# CNAG_00655, Large subunit acidic ribosomal protein P1 in Cryptococcus neoformans

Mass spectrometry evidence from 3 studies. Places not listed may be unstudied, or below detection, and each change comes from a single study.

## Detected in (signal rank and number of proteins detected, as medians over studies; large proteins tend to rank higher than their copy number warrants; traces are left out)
cultured cells: no. 68 of 2700 (3 studies, 5 to 350)

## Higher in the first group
DMEM at 37°C and 5% CO2 vs YPD at 30°C, wild type, in Cryptococcus neoformans KN99 cells: 4.2× (n=4)

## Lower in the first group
latent isolate UgCl223 vs reference strain KN99α, in Cryptococcus neoformans serotype A strains cultured in YPD broth: 2.2× (n=4)